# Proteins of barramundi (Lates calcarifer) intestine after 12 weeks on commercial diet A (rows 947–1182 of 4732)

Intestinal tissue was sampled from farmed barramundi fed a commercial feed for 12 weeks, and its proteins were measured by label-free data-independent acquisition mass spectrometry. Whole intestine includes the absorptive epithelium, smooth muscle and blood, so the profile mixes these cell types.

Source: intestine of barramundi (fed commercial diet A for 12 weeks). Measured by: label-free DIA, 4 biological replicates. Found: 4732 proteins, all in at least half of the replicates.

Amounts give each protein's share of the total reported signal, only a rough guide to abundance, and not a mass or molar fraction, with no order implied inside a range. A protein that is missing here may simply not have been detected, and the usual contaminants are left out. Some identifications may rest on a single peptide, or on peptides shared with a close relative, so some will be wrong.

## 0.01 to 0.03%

| Gene or accession | Name |
| --- | --- |
| A0A4W6BL15 | AIG1-type G domain-containing protein |
| A0A4W6BN96 | Si:ch211-103n10.5 |
| A0A4W6C5K5 | Laminin, gamma 1 |
| A0A4W6C745 | Ig-like domain-containing protein |
| A0A4W6CLD0 | Fibronectin type-III domain-containing protein |
| A0A4W6CP10 | Ig-like domain-containing protein |
| A0A4W6CQF7 | SET nuclear proto-oncogene |
| A0A4W6CRV4 | Ig-like domain-containing protein |
| A0A4W6CSV1 | Ig-like domain-containing protein |
| A0A4W6CUD7 | Cadherin-related family member 1 (Photoreceptor cadherin) (Protocadherin-21) |
| A0A4W6D1Z2 | Histone H2A |
| A0A4W6D671 | Peptidase A1 domain-containing protein |
| A0A4W6D6H1 | Ig-like domain-containing protein |
| A0A4W6D7I5 | Nucleolin |
| A0A4W6DA79 | WH1 domain-containing protein |
| A0A4W6DAR3 | VWFA domain-containing protein |
| A0A4W6DCI4 | Uncharacterized protein |
| A0A4W6E113 | glycerol kinase (EC 2.7.1.30) (ATP:glycerol 3-phosphotransferase) |
| A0A4W6EG78 | UDP-glucuronosyltransferase (EC 2.4.1.17) |
| A0A4W6EK78 | Protein phosphatase, Mg2+/Mn2+ dependent, 1Bb |
| A0A4W6ETR1 | 6-phosphofructo-2-kinase domain-containing protein |
| A0A4W6EYF0 | Exocyst complex component 3-like 2b |
| A0A4W6F598 | Vitellogenin domain-containing protein |
| A0A4W6F6G0 | LRRCT domain-containing protein |
| A0A4W6FES8 | Tetraspanin |
| A0A4W6FEZ0 | non-specific serine/threonine protein kinase (EC 2.7.11.1) |
| A0A4W6FR66 | Fatty acid synthase (EC 2.3.1.85) (EC 3.1.2.14) |
| A0A4W6FSY1 | PPC domain-containing protein |
| A0A4W6FTU8 | Uncharacterized protein |
| A0A4W6FUT4 | Pentraxin |
| A0A4W6FW70 | Acyltransferase (EC 2.3.1.-) |
| A0A4W6FY07 | Hexokinase-1 (EC 2.7.1.1) (Hexokinase type I) |
| A1CF | APOBEC1 complementation factor |
| AARS1 | Alanine--tRNA ligase (EC 6.1.1.7) |
| ABCB6 | ATP-binding cassette sub-family B member 6 (EC 7.6.2.5) (ABC-type heme transporter ABCB6) |
| ABCD3 | ATP-binding cassette, sub-family D (ALD), member 3a |
| ACAA1 | Acetyl-CoA acyltransferase 1 |
| ACAT2 | acetyl-CoA C-acetyltransferase (EC 2.3.1.9) |
| ACLY | ATP-citrate synthase (EC 2.3.3.8) (ATP-citrate (pro-S-)-lyase) (Citrate cleavage enzyme) |
| ACOT7 | Acyl-CoA thioesterase 7 |
| ACSS2 | Propionate--CoA ligase (EC 6.2.1.1) (EC 6.2.1.17) |
| ADA | Adenosine deaminase (EC 3.5.4.4) |
| ADK | Adenosine kinase (AK) (EC 2.7.1.20) (Adenosine 5'-phosphotransferase) |
| AGPS | Alkylglycerone-phosphate synthase (Alkyl-DHAP synthase) (EC 2.5.1.26) |
| AK1 | Adenylate kinase isoenzyme 1 |
| AKR1D1 | Aldo-keto reductase family 1 member D1 |
| AP2M1 | AP-2 complex subunit mu |
| apoa4b.2 | Apolipoprotein A-IV (Apolipoprotein A4) |
| APPL2 | Adaptor protein, phosphotyrosine interaction, PH domain and leucine zipper containing 2 |
| ARFIP1 | ADP-ribosylation factor interacting protein 1 (arfaptin 1) |
| atp5mf | ATP synthase subunit f, mitochondrial (ATP synthase membrane subunit f) |
| atp6v1ba | Vacuolar proton pump subunit B (V-ATPase subunit B) (Vacuolar proton pump subunit B) |
| bin2a | Bridging integrator 2a |
| C15orf48 | Chromosome 15 open reading frame 48 |
| c9 | Complement component C9 |
| CANX | Calnexin |
| CASP3 | Caspase-3 (EC 3.4.22.56) |
| CAV1 | Caveolin |
| CAVIN1 | Caveolae associated protein 1 |
| CC2D1B | Coiled-coil and C2 domain containing 1B |
| CHDH | Choline dehydrogenase (EC 1.1.99.1) |
| CMAS | N-acylneuraminate cytidylyltransferase (EC 2.7.7.43) |
| COL12A1 | Collagen type XII alpha 1 chain |
| COQ9 | Ubiquinone biosynthesis protein |
| CORO7 | Coronin |
| CPT1A | Carnitine palmitoyltransferase 1A |
| CPT2 | Carnitine palmitoyltransferase 2 |
| CPVL | Carboxypeptidase vitellogenic like |
| CRYM | Ketimine reductase mu-crystallin (EC 1.5.1.25) (NADP-regulated thyroid-hormone-binding protein) |
| CSE1L | Exportin-2 (Chromosome segregation 1-like protein) (Importin-alpha re-exporter) |
| CSPG4 | Chondroitin sulfate proteoglycan 4 |
| CSRP1 | Cysteine and glycine-rich protein 1b |
| CTBS | Chitobiase, di-N-acetyl- |
| CTSS | Cathepsin S (EC 3.4.22.27) |
| CYB5R3 | NADH-cytochrome b5 reductase (EC 1.6.2.2) |
| DAB1 | DAB adaptor protein 1a |
| DCN | Decorin |
| DECR2 | Peroxisomal 2,4-dienoyl-CoA reductase [(3E)-enoyl-CoA-producing] (EC 1.3.1.124) (2,4-dienoyl-CoA reductase 2) |
| DHTKD1 | 2-oxoadipate dehydrogenase complex component E1 |
| DPP9 | dipeptidyl-peptidase IV (EC 3.4.14.5) |
| ECH1 | Enoyl CoA hydratase 1, peroxisomal |
| EIF2S1 | Eukaryotic translation initiation factor 2 subunit 1 (Eukaryotic translation initiation factor 2 subunit alpha) |
| EIF3D | Eukaryotic translation initiation factor 3 subunit D (eIF3d) (Eukaryotic translation initiation factor 3 subunit 7) |
| eif3ea | Eukaryotic translation initiation factor 3 subunit E (eIF3e) (Eukaryotic translation initiation factor 3 subunit 6) |
| EIF3F | Eukaryotic translation initiation factor 3 subunit F (eIF3f) (Eukaryotic translation initiation factor 3 subunit 5) |
| EIF3K | Eukaryotic translation initiation factor 3 subunit K (eIF3k) (Eukaryotic translation initiation factor 3 subunit 12) (eIF-3 p25) |
| FAM120C | Family with sequence similarity 120C |
| FARSA | phenylalanine--tRNA ligase (EC 6.1.1.20) |
| FASN | Fatty acid synthase (EC 1.1.1.100) (EC 1.3.1.39) (EC 2.3.1.38) (EC 2.3.1.39) (EC 2.3.1.41) (EC 2.3.1.85) (EC 3.1.2.14) (EC 4.2.1.59) |
| FBXO22 | F-box protein 22 |
| FDXR | NADPH:adrenodoxin oxidoreductase, mitochondrial (EC 1.18.1.6) |
| FLNC | Filamin C |
| FLOT1 | Flotillin |
| FLOT2 | Flotillin |
| FMR1 | Fragile X messenger ribonucleoprotein 1 |
| G3BP1 | GTPase activating protein (SH3 domain) binding protein 1 |
| G6PD | Glucose-6-phosphate 1-dehydrogenase (EC 1.1.1.49) |
| GABPA | GA binding protein transcription factor subunit alpha |
| GALC | Galactocerebrosidase (EC 3.2.1.46) (Galactosylceramidase) |
| GALK2 | Galactokinase 2 |
| GATM | Glycine amidinotransferase (EC 2.1.4.1) (L-arginine:glycine amidinotransferase) |
| GFPT1 | glutamine--fructose-6-phosphate transaminase (isomerizing) (EC 2.6.1.16) |
| GGACT | Gamma-glutamylaminecyclotransferase (EC 4.3.2.8) |
| GLB1 | Beta-galactosidase (EC 3.2.1.23) |
| GLO1 | Lactoylglutathione lyase (EC 4.4.1.5) (Glyoxalase I) |
| GMDS | GDP-mannose 4,6-dehydratase (EC 4.2.1.47) (GDP-D-mannose dehydratase) |
| GMPS | GMP synthase (glutamine-hydrolyzing) (EC 6.3.5.2) (Glutamine amidotransferase) |
| GPC4 | Glypican 4 |
| GPS1 | G protein pathway suppressor 1 |
| GPT | alanine transaminase (EC 2.6.1.2) |
| GSS | Glutathione synthetase (GSH-S) (EC 6.3.2.3) |
| HCK | Tyrosine-protein kinase (EC 2.7.10.2) |
| HDLBP | High density lipoprotein binding protein a |
| HNRNPU | Heterogeneous nuclear ribonucleoprotein Ub |
| HPRT1 | Hypoxanthine phosphoribosyltransferase (EC 2.4.2.8) |
| HSPB1 | Heat shock protein beta-1 (Heat shock 27 kDa protein) |
| ILVBL | 2-hydroxyacyl-CoA lyase 2 (Acetolactate synthase-like protein) (IlvB-like protein) |
| INPP1 | Inositol polyphosphate-1-phosphatase |
| IPO9 | Importin 9 |
| KHDRBS1 | KH domain containing, RNA binding, signal transduction associated 1a |
| KPNB1 | Karyopherin (importin) beta 1 |
| LACTB2 | Endoribonuclease LACTB2 (Beta-lactamase-like protein 2) |
| LAMP1 | Lysosomal associated membrane protein 1 |
| LASP1 | LIM and SH3 domain protein 1 |
| LOC108874859 | Obg-like ATPase 1 |
| LOC108877308 | Peptidase S1 domain-containing protein |
| LOC108877404 | Amidase domain-containing protein |
| LOC108878245 | long-chain-fatty-acid--CoA ligase (EC 6.2.1.3) |
| LOC108880581 | Cytochrome c oxidase subunit (Cytochrome c oxidase polypeptide VIa) |
| LOC108885166 | Alcohol dehydrogenase 5-like |
| LOC108885334 | Actin-related protein 2/3 complex subunit 5 |
| LOC108886538 | Inter-alpha-trypsin inhibitor heavy chain 3b, tandem duplicate 2 |
| LOC108887526 | Cell division control protein 42 homolog (EC 3.6.5.2) |
| LOC108888464 | Protein kinase C (EC 2.7.11.13) |
| LOC108889988 | Glutathione peroxidase |
| LOC108891275 | S-adenosylmethionine synthase (EC 2.5.1.6) |
| LOC108891621 | Multiple inositol polyphosphate phosphatase 1 (EC 3.1.3.62) (EC 3.1.3.80) (2,3-bisphosphoglycerate 3-phosphatase) |
| LOC108901145 | Ig-like domain-containing protein |
| LOC108901871 | Guanine nucleotide-binding protein G(o) subunit alpha |
| MAT2A | S-adenosylmethionine synthase (EC 2.5.1.6) |
| MESD | LRP chaperone MESD (LDLR chaperone MESD) (Mesoderm development candidate 2) (Mesoderm development protein) |
| mettl27 | Methyltransferase like 27 |
| mgst3a | Microsomal glutathione S-transferase 3a |
| MRPS30 | Mitochondrial ribosomal protein S30 |
| msrb2 | Peptide-methionine (R)-S-oxide reductase (EC 1.8.4.12) |
| MTPN | Myotrophin |
| muc13b | Mucin 13b, cell surface associated |
| MYL9 | Myosin, light chain 9a, regulatory |
| MYO1D | Unconventional myosin-Id |
| MYO1F | Myosin IF |
| NDUFA10 | NADH dehydrogenase [ubiquinone] 1 alpha subcomplex subunit 10, mitochondrial |
| NDUFA5 | NADH dehydrogenase [ubiquinone] 1 alpha subcomplex subunit 5 (Complex I subunit B13) (Complex I-13kD-B) (NADH-ubiquinone oxidoreductase 13 kDa-B subunit) |
| NDUFB9 | NADH dehydrogenase [ubiquinone] 1 beta subcomplex subunit 9 (Complex I-B22) (NADH-ubiquinone oxidoreductase B22 subunit) |
| NDUFS2 | NADH dehydrogenase [ubiquinone] iron-sulfur protein 2, mitochondrial (Complex I-49kD) (NADH-ubiquinone oxidoreductase 49 kDa subunit) |
| NDUFS7 | NADH dehydrogenase [ubiquinone] iron-sulfur protein 7, mitochondrial (Complex I-20kD) (NADH-ubiquinone oxidoreductase 20 kDa subunit) |
| NNT | proton-translocating NAD(P)(+) transhydrogenase (EC 7.1.1.1) |
| NOMO1 | NODAL modulator 1 |
| NUTF2 | Nuclear transport factor 2 (NTF-2) |
| OSTF1 | Osteoclast-stimulating factor 1 |
| PADI1 | protein-arginine deiminase (EC 3.5.3.15) |
| PAOX | Polyamine oxidase |
| PAPSS2 | 3'-phosphoadenosine 5'-phosphosulfate synthase 2a |
| PARP1 | Poly [ADP-ribose] polymerase |
| PARVA | Parvin, alpha a |
| PCBP2 | Poly(rC) binding protein 2 |
| PCCB | Propionyl-CoA carboxylase beta chain, mitochondrial (EC 6.4.1.3) (Propanoyl-CoA:carbon dioxide ligase subunit beta) |
| pdcd6ip | Programmed cell death 6 interacting protein |
| PDLIM3 | PDZ and LIM domain protein 3 |
| pecr | Peroxisomal trans-2-enoyl-CoA reductase (EC 1.3.1.38) |
| PGM3 | Phosphoacetylglucosamine mutase (PAGM) (EC 5.4.2.3) (Acetylglucosamine phosphomutase) (N-acetylglucosamine-phosphate mutase) |
| PGP | Glycerol-3-phosphate phosphatase (EC 3.1.3.21) (EC 3.1.3.48) (Aspartate-based ubiquitous Mg(2+)-dependent phosphatase) (Phosphoglycolate phosphatase) |
| PITRM1 | Presequence protease, mitochondrial (Pitrilysin metalloproteinase 1) |
| PLCD1 | Phosphoinositide phospholipase C (EC 3.1.4.11) |
| PLG | Plasminogen (EC 3.4.21.7) |
| PPP2R2D | Serine/threonine-protein phosphatase 2A 55 kDa regulatory subunit B |
| PRCP | Prolylcarboxypeptidase (angiotensinase C) |
| PRDX5 | Peroxiredoxin-5 (EC 1.11.1.24) |
| PRKAR1A | cAMP-dependent protein kinase type I-alpha regulatory subunit |
| PRKCA | Protein kinase C (EC 2.7.11.13) |
| prss59 | Serine protease 16 |
| psma6b | Proteasome subunit alpha type |
| PSMB2 | Proteasome subunit beta |
| PSMC2 | 26S proteasome regulatory subunit 7 (26S proteasome AAA-ATPase subunit RPT1) (Proteasome 26S subunit ATPase 2) |
| PSMC4 | 26S proteasome regulatory subunit 6B (26S proteasome AAA-ATPase subunit RPT3) (Proteasome 26S subunit ATPase 4) |
| PSMC5 | 26S proteasome regulatory subunit 8 (26S proteasome AAA-ATPase subunit RPT6) (Proteasome 26S subunit ATPase 5) |
| PSMD11 | Proteasome 26S subunit, non-ATPase 11 |
| PSMD8 | 26S proteasome non-ATPase regulatory subunit 8 |
| PTPA | Serine/threonine-protein phosphatase 2A activator (EC 5.2.1.8) (Phosphotyrosyl phosphatase activator) |
| PTPN6 | protein-tyrosine-phosphatase (EC 3.1.3.48) |
| PURA | Purine-rich element binding protein Aa |
| RAB41 | RAB41, member RAS oncogene family |
| RAB8A | Ras-related protein Rab-8A (EC 3.6.5.2) |
| RBBP7 | Histone-binding protein RBBP7 (Retinoblastoma-binding protein 7) |
| RBKS | Ribokinase (RK) (EC 2.7.1.15) |
| RBM12 | RNA binding motif protein 12 |
| RBM47 | RNA-binding protein 47 (RNA-binding motif protein 47) |
| RPL36 | 60S ribosomal protein L36 |
| RPS10 | Ribosomal protein S10 |
| RRAS | RAS related |
| RUVBL1 | RuvB-like helicase (EC 3.6.4.12) |
| SACM1L | phosphatidylinositol-3-phosphatase (EC 3.1.3.64) (Phosphatidylinositol-4-phosphate phosphatase) |
| SCGN | Secretagogin |
| SCPEP1 | Carboxypeptidase (EC 3.4.16.-) |
| sh3d21 | SH3 domain containing 21 |
| SLC25A10 | Solute carrier family 25 member 10b |
| SLC25A11 | Mitochondrial 2-oxoglutarate/malate carrier protein (Solute carrier family 25 member 11) |
| SORD | Sorbitol dehydrogenase (Polyol dehydrogenase) |
| spam1 | Hyaluronidase (EC 3.2.1.35) |
| sri | EF-hand domain-containing protein |
| SSRP1 | FACT complex subunit SSRP1 |
| STIP1 | Stress-induced-phosphoprotein 1 |
| stom | Stomatin |
| STRAP | Serine-threonine kinase receptor-associated protein |
| STXBP3 | Syntaxin binding protein 3 |
| sumo3a | Small ubiquitin-related modifier (SUMO) |
| SYPL2 | Synaptophysin like 2 |
| TARDBP | TAR DNA-binding protein 43 |
| TARS1 | threonine--tRNA ligase (EC 6.1.1.3) (Threonyl-tRNA synthetase) |
| TFG | Trafficking from ER to golgi regulator |
| TGFBI | Transforming growth factor-beta-induced protein ig-h3 |
| TIMM23B | Mitochondrial import inner membrane translocase subunit TIM23 |
| TMED2 | Transmembrane p24 trafficking protein 2 |
| tmem86b | lysoplasmalogenase (EC 3.3.2.2) |
| TOMM70 | Translocase of outer mitochondrial membrane 70 homolog A (S. cerevisiae) |
| TRAPPC4 | Trafficking protein particle complex subunit |
| tubb6 | Tubulin beta chain |
| TXNRD2 | Thioredoxin reductase 2 |
| UAP1L1 | UDP-N-acetylglucosamine pyrophosphorylase 1, like 1 |
| UBA5 | Ubiquitin-like modifier-activating enzyme 5 (UFM1-activating enzyme) |
| UBASH3B | Ubiquitin associated and SH3 domain containing B |
| UGP2 | UTP--glucose-1-phosphate uridylyltransferase (EC 2.7.7.9) |
| UPP1 | Uridine phosphorylase (EC 2.4.2.3) |
| USH1C | Usher syndrome 1C |
| VILL | Villin like |
| YBX1 | Y box binding protein 1 |
| zgc:162396 | Methyltransferase DDB_G0268948 |